**MGAT2 – Alpha-1,6-mannosyl-glycoprotein 2-beta-N-acetylglucosaminyltransferase in Bos taurus**

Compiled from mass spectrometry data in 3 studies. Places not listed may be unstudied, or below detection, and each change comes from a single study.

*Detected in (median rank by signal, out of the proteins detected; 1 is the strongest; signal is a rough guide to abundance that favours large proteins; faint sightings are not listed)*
- granulosa cells: rank 1700 of 4100 (1 study)
- myoblasts: rank 2400 of 4800 (1 study)

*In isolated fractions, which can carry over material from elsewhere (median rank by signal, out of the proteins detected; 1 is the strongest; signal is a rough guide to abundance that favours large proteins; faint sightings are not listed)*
- vitreous humor, extracellular vesicles: rank 220 of 970 (1 study)